# Clk1 (Dual specificity protein kinase CLK1), Mus musculus

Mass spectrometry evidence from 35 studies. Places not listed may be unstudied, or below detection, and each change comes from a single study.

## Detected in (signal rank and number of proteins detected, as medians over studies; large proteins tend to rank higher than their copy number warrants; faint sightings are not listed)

• B cells — rank 3400 of 7500 (1 study)
• activated CD4+ T cells — rank 2800 of 4400 (1 study)
• LLC cells — rank 3300 of 5500 (1 study)
• posterior presomitic mesoderm — rank 3900 of 7800 (1 study)
• somites — rank 4000 of 7800 (1 study)
• gastruloids — rank 3000 of 4400 (1 study)
• anterior presomitic mesoderm — rank 4000 of 7800 (1 study)
• CD4+ T cells — rank 3800 of 7100 (2 studies, 3000 to 4700)
• hepatoma cells — rank 4300 of 8600 (1 study)
• embryonic stem cells — rank 3900 of 7200 (7 studies, 2600 to 4900)
• cytotoxic T cells — rank 3900 of 6800 (2 studies, 3900 to 4000)
• MH22a cells — rank 4100 of 6300 (1 study)
• E0771 cells — rank 4000 of 6000 (1 study)
• ML-1 cells — rank 4500 of 7100 (1 study)
• T cells — rank 4400 of 6500 (2 studies, 4300 to 4500)

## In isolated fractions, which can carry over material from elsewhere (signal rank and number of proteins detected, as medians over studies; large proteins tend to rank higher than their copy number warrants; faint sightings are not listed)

• embryonic stem cells, chromatin — rank 1200 of 6100 (2 studies, 1000 to 1400)
• pluripotent stem cells, chromatin — rank 1300 of 5600 (1 study)
• bone marrow, cytoplasm — rank 2000 of 8000 (1 study)

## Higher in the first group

• 8-cell embryo vs 4-cell embryo — mouse oocytes and preimplantation embryos — quantified only in 8-cell (n=3)
• activated vs naive — primary B cells from mouse lymph nodes — 2.8x (n=3)
• anti-CD40 + IL-4 (40 h) vs naive — B cells purified from lymph nodes of adult C57BL/6 mice — quantified only in CD40 + IL-4 (n=3)
• anti-IgM + anti-CD40 + IL-4 (40 h) vs naive — B cells purified from lymph nodes of adult C57BL/6 mice — quantified only in IgM + CD40 + IL-4 (n=3)
• anti-IgM + IL-4 (40 h) vs naive — B cells purified from lymph nodes of adult C57BL/6 mice — quantified only in IgM + IL-4 (n=3)
• CD3/CD28 activation for 48 h vs non-stimulated, empty vector — primary CD4+ T cells from mice transduced with an empty vector — 1.7x (n=4)
• 24 h of epiblast-like cell induction vs untreated — mouse embryonic stem cells (E14TG2a) differentiated towards epiblast-like cells — 2x (n=4)
• 48 h of epiblast-like cell induction vs untreated — mouse embryonic stem cells (E14TG2a) differentiated towards epiblast-like cells — 1.9x (n=4)
• epiblast-like cells (48 h differentiation) vs naive embryonic stem cells, both wild type — epiblast-like cells differentiated for 48 h from mouse J1 embryonic stem cells vs naive mouse J1 embryonic stem cells cultured in 2i/LIF — 3.2x (n=3)
• 450 mOsm/l medium vs 350 mOsm/l control, both at 37 °C — quiescent primary lung fibroblasts from mice, grown to confluence in culture — 1.8x (n=2)
• imiquimod with vehicle gel vs vehicle gel only — back skin of adult mice — 2x (n=6)

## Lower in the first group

• 2i + LIF medium vs serum + LIF medium — chromatin purified by SPACE from 46C mouse embryonic stem cells — 2x (n=2)
• 96 h vs 0 h — mouse embryonic stem cell-derived gastruloids — 2.3x (n=3)
• late 1-cell embryo vs MII oocyte — mouse oocytes and preimplantation embryos — quantified only in MII oocyte (n=3)
• anti-IL-17RA antibody vs vehicle gel, both with imiquimod — back skin of adult mice — 2.1x (n=6)

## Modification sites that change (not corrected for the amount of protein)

• S137 phosphorylation (P22518): ruxolitinib and EPO vs EPO alone, wild-type JAK2 — mouse Ba/F3 pro-B cells expressing JAK2 — quantified only in WT EPO (n=4)
• S137 phosphorylation (P22518): MEK inhibitor vs DMSO — mouse Ba/F3 pro-B cells expressing JAK2 V617F — 1.9x lower (n=4)
• S137 phosphorylation (P22518): Ybx1 shRNA knockdown vs non-targeting shRNA — mouse Ba/F3 pro-B cells expressing JAK2 V617F — 1.5x higher (n=4)
• S139 phosphorylation (P22518): ruxolitinib and EPO vs EPO alone, wild-type JAK2 — mouse Ba/F3 pro-B cells expressing JAK2 — 3.1x lower (n=4)
• S139 phosphorylation (P22518): MEK inhibitor vs DMSO — mouse Ba/F3 pro-B cells expressing JAK2 V617F — 2.5x lower (n=4)
• S327 phosphorylation (UID89531): 1 Gy X-rays vs unirradiated, 4 h after irradiation, in Xrcc5 (Ku80) knockout cells — Xrcc5 (Ku80) knockout mouse IB10 embryonic stem cells — 2.7x lower (n=4)
• S54 phosphorylation (UID89530): 0.1 Gy X-rays vs unirradiated, 24 h after irradiation — mouse IB10 embryonic stem cells — 5.7x lower (n=6)
• T341 phosphorylation (UID131771): 1 Gy X-rays vs unirradiated, 4 h after irradiation, in Xrcc5 (Ku80) knockout cells — Xrcc5 (Ku80) knockout mouse IB10 embryonic stem cells — 2.8x lower (n=4)
• T51 phosphorylation (UID131767): 0.1 Gy X-rays vs unirradiated, 24 h after irradiation — mouse IB10 embryonic stem cells — 6.7x lower (n=6)